RHTO_01563 (Serine/threonine protein kinase Chk1), Rhodotorula toruloides [M7XMU1]

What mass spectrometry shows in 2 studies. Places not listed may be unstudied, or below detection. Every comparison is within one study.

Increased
- xylose vs glucose as sole carbon source [Rhodotorula toruloides CBS 14 cells grown in batch bioreactor cultures under nitrogen limitation]: 1.5x (n=3)

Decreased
- 120 h stationary phase vs 48 h exponential phase [Rhodotorula toruloides cells grown on xylose in batch bioreactors]: 2.2x (n=3)
- 168 h late stationary phase vs 48 h exponential phase [Rhodotorula toruloides cells grown on xylose in batch bioreactors]: 2.5x (n=3)